== Krt8 (Keratin, type II cytoskeletal 8), Mus musculus (entries 1 to 168 of 336) ==

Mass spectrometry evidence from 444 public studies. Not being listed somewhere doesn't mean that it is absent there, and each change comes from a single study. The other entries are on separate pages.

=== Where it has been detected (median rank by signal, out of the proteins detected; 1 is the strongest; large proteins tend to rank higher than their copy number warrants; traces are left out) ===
- colon epithelium (Mus musculus with Citrobacter rodentium): no. 1 of 6300 (1 study)
- proximal colon: no. 1 of 5900 (1 study)
- colon epithelial cells: no. 1 of 4700 (5 studies, 1 to 17)
- gastric epithelial cells: no. 1 of 4400 (1 study)
- cortical thymic epithelial cells: no. 1 of 2900 (1 study)
- colon absorptive progenitor cells: no. 1 of 1600 (1 study)
- colon enterocytes: no. 1 of 1500 (1 study)
- distal colon: no. 2 of 6000 (1 study)
- colon tuft cells: no. 1 of 830 (1 study)
- iKras PDAC cells: no. 3 of 5100 (1 study)
- pancreatic cancer organoids: no. 3 of 5100 (1 study)
- intestinal organoids: no. 3 of 4600 (3 studies, 1 to 10)
- nucleus pulposus: no. 3 of 4300 (1 study)
- intestinal epithelial cells: no. 4 of 7300 (1 study)
- colonic mucus: no. 2 of 1500 (1 study)
- AML12 cells: no. 4 of 4100 (3 studies, 1 to 6)
- small intestine epithelium: no. 4 of 4200 (2 studies, 1 to 8)
- colon crypt stem cells: no. 3 of 1600 (1 study)
- ileum: no. 3 of 1600 (3 studies, 2 to 4)
- intestinal crypts: no. 5 of 3800 (2 studies, 3 to 7)
- jejunum: no. 6 of 4500 (4 studies, 2 to 43)
- trachea: no. 3 of 1300 (1 study)
- colon secretory progenitor cells: no. 3 of 1100 (1 study)
- KP-1 cells: no. 6 of 3600 (1 study)
- cecum: no. 7 of 4200 (1 study)
- ileum (Mus musculus with Schistosoma mansoni): no. 4 of 1100 (1 study)
- small intestine: no. 9 of 5200 (3 studies, 4 to 120)
- colon: no. 8 of 3300 (12 studies, middle half 5 to 12)
- large intestine: no. 12 of 7300 (1 study)
- sublingual gland: no. 9 of 3900 (1 study)
- LM3 cells: no. 12 of 5800 (1 study)
- thymus: no. 15 of 7900 (2 studies, 11 to 19)
- RIL-175 cells: no. 8 of 1900 (1 study)
- kidney medullary cells: no. 12 of 4200 (1 study)
- lung adenocarcinoma cells: no. 14 of 5500 (1 study)
- pancreatic cancer cells: no. 16 of 7100 (1 study)
- intestine: no. 16 of 6000 (4 studies, 11 to 29)
- MH22a cells: no. 16 of 6300 (1 study)
- colon (Mus musculus with Citrobacter rodentium): no. 14 of 4700 (1 study)
- submandibular gland: no. 13 of 3900 (1 study)
- reprogrammed hepatocytes: no. 13 of 3800 (1 study)
- intestinal villus: no. 7 of 1000 (1 study)
- cecal submucosal edema: no. 11 of 2100 (1 study)
- hepatoma cells: no. 24 of 8600 (1 study)
- lung tumor-derived cells: no. 12 of 1800 (1 study)
- small cell lung cancer cells: no. 25 of 5700 (1 study)
- KPK cells: no. 21 of 3700 (1 study)
- stomach: no. 32 of 7700 (3 studies, 16 to 55)
- Paneth cells: no. 26 of 4600 (1 study)
- Paneth cells (Mus musculus with Salmonella enterica): no. 27 of 4600 (1 study)
- type II pneumocytes: no. 19 of 1600 (1 study)
- hepatocytes: no. 34 of 4900 (4 studies, 6 to 62)
- alveolar type 2 cells: no. 31 of 3700 (1 study)
- lacrimal gland: no. 20 of 1500 (1 study)
- blastocyst: no. 35 of 4200 (5 studies, 14 to 240)
- seminal vesicle: no. 16 of 560 (1 study)
- prostate: no. 40 of 3100 (2 studies, 35 to 45)
- intestinal crypt (Paneth cell-enriched): no. 24 of 1000 (1 study)
- urinary catheter (Mus musculus with Enterococcus faecalis): no. 10 of 140 (1 study)
- liver: no. 64 of 4300 (98 studies, middle half 39 to 110)
- EpH4 cells: no. 42 of 1800 (1 study)
- pancreatic epithelial cells: no. 73 of 5400 (1 study)
- intestinal juice: no. 20 of 360 (1 study)
- colon contents: no. 6 of 32 (1 study)
- pancreas: no. 54 of 1800 (6 studies, 10 to 180)
- feces (microbial community with Mus musculus): no. 28 of 500 (4 studies, 5 to 210)
- mammary tumor cells: no. 69 of 2800 (2 studies, 18 to 120)
- mIMCD-3 cells: no. 94 of 5100 (2 studies, 36 to 150)
- renal proximal tubule cells: no. 72 of 2000 (1 study)
- forebrain: no. 140 of 7600 (1 study)
- cecal contents (microbial community with Mus musculus): no. 77 of 1800 (1 study)
- epididymal white adipose tissue: no. 120 of 4600 (4 studies, 38 to 1400)
- LLC cells: no. 140 of 5500 (1 study)
- hepatocellular carcinoma tumor: no. 64 of 1100 (1 study)
- pulmonary artery smooth muscle cells: no. 97 of 2200 (1 study)
- lung tumor: no. 150 of 5000 (2 studies, 140 to 160)
- lung: no. 150 of 5000 (22 studies, middle half 79 to 240)
- Renca cells: no. 72 of 920 (1 study)
- feces: no. 57 of 560 (2 studies, 37 to 77)
- pericytes: no. 180 of 5000 (1 study)
- Hepa 1-6 cells: no. 210 of 6100 (2 studies, 42 to 380)
- paw skin: no. 230 of 6900 (2 studies, 99 to 370)
- MIN6 cells: no. 260 of 8300 (1 study)
- sperm: no. 200 of 4200 (3 studies, 100 to 260)
- pancreatic islets: no. 230 of 5500 (7 studies, 24 to 450)
- posterior presomitic mesoderm: no. 280 of 7400 (1 study)
- abscess interface (Mus musculus with Staphylococcus aureus): no. 160 of 2200 (1 study)
- mini-oocytes: no. 300 of 6000 (1 study)
- intestinal smooth muscle: no. 140 of 960 (1 study)
- pancreatic beta cells: no. 230 of 2700 (2 studies, 220 to 250)
- morula: no. 290 of 4300 (2 studies, 67 to 520)
- anterior presomitic mesoderm: no. 420 of 7500 (1 study)
- B cells: no. 320 of 3400 (1 study)
- brain endothelial cells: no. 340 of 3700 (6 studies, 140 to 760)
- somites: no. 500 of 7500 (1 study)
- head: no. 450 of 5800 (1 study)
- astrocytes: no. 540 of 6200 (1 study)
- MII oocytes: no. 500 of 5200 (2 studies, 350 to 640)
- late 1-cell embryo: no. 500 of 5200 (2 studies, 430 to 560)
- kidney (Mus musculus with Mouse kidney parvovirus): no. 350 of 2100 (1 study)
- bronchoalveolar lavage fluid: no. 330 of 1900 (2 studies, 62 to 610)
- thoracic aorta: no. 720 of 7900 (1 study)
- tendon: no. 400 of 2300 (1 study)
- ovary: no. 720 of 6900 (2 studies, 200 to 1200)
- MPC3 cells: no. 450 of 2500 (1 study)
- liver sinusoidal endothelial cells: no. 730 of 6500 (1 study)
- kidney abscess (Mus musculus with Staphylococcus aureus): no. 420 of 2100 (1 study)
- gonadal adipose tissue: no. 730 of 6400 (1 study)
- lung neutrophils: no. 590 of 3800 (1 study)
- granulosa cells: no. 560 of 3200 (1 study)
- late 2-cell embryo: no. 760 of 5200 (2 studies, 310 to 1200)
- full-grown oocytes: no. 680 of 4200 (1 study)
- diaphragm: no. 850 of 6100 (1 study)
- kidney: no. 780 of 5100 (24 studies, middle half 410 to 1100)
- glomerulus: no. 740 of 4100 (4 studies, 230 to 1800)
- peritoneal exudate cells: no. 800 of 4700 (1 study)
- visceral adipose tissue: no. 1000 of 6300 (2 studies, 120 to 1900)
- cultured microglia: no. 1100 of 7000 (1 study)
- quadriceps muscle: no. 760 of 3100 (1 study)
- fetal liver HSPCs: no. 850 of 3800 (1 study)
- kidney cortex: no. 610 of 1800 (1 study)
- peritoneal mast cells: no. 1000 of 4700 (1 study)
- cochlea: no. 540 of 1300 (1 study)
- embryo: no. 1100 of 5400 (2 studies, 130 to 2100)
- lung endothelial cells: no. 460 of 900 (1 study)
- embryonic stem cells: no. 1200 of 4900 (16 studies, middle half 550 to 2600)
- subcutaneous white adipose tissue: no. 1300 of 6100 (1 study)
- left atrium: no. 1300 of 5300 (2 studies, 1000 to 1600)
- CGR8 cells: no. 1400 of 6000 (1 study)
- right atrium: no. 1400 of 5500 (2 studies, 960 to 1800)
- cortical cultures: no. 1300 of 4200 (1 study)
- microglia: no. 1700 of 6500 (6 studies, 59 to 3300)
- alveolar macrophages: no. 1300 of 4000 (1 study)
- hippocampus: no. 1500 of 5000 (15 studies, middle half 1300 to 1900)
- skeletal muscle: no. 1500 of 4600 (5 studies, 760 to 3200)
- saliva: no. 1200 of 2700 (1 study)
- oocytes: no. 1300 of 2600 (2 studies, 510 to 2000)
- kidney tubules: no. 2000 of 6100 (2 studies)
- neural stem cells: no. 2000 of 6000 (2 studies, 370 to 3600)
- frontal cortex: no. 1700 of 4200 (1 study)
- RAW264.7 cells: no. 1600 of 3800 (2 studies, 940 to 2200)
- Hoxb8-FL cells: no. 1400 of 2600 (1 study)
- cardiac outflow tract: no. 2300 of 6200 (1 study)
- forepaw: no. 1200 of 1800 (1 study)
- heart: no. 2000 of 4500 (7 studies, 1000 to 3300)
- aortic root: no. 1500 of 2400 (1 study)
- gastruloids: no. 2100 of 5000 (1 study)
- ML-1 cells: no. 2500 of 7000 (1 study)
- left ventricle: no. 1800 of 3700 (2 studies, 1300 to 2400)
- neural retina: no. 2400 of 6200 (2 studies, 2300 to 2500)
- spleen: no. 2800 of 8100 (5 studies, 1600 to 4100)
- liver-recruited macrophages: no. 2100 of 4600 (1 study)
- E0771 cells: no. 2500 of 6000 (1 study)
- neuroblastoma tumor: no. 3100 of 8200 (2 studies, 2700 to 3500)
- cardiomyocytes: no. 2600 of 5500 (1 study)
- pluripotent stem cells: no. 3000 of 7000 (1 study)
- right ventricle: no. 2600 of 4900 (2 studies, 2500 to 2700)
- testis: no. 3500 of 8600 (3 studies, 76 to 6400)
- synovial fluid cells: no. 2100 of 3100 (1 study)
- retina: no. 3300 of 7300 (3 studies, 2800 to 4000)
- brain: no. 3100 of 6000 (14 studies, middle half 2400 to 3500)
- cytotoxic T cells: no. 3300 of 6800 (2 studies, 3000 to 3600)
- subcutaneous adipose tissue: no. 3200 of 6200 (2 studies, 1900 to 4400)
- cortical GFP-negative cells: no. 2800 of 4700 (1 study)
- midbrain: no. 3000 of 5100 (1 study)
- mammary xenograft tumor (Homo sapiens with Mus musculus): no. 3800 of 8100 (1 study)
- CD8+ T cells: no. 3700 of 7100 (3 studies, 3200 to 4200)
- thalamus: no. 4200 of 8800 (1 study)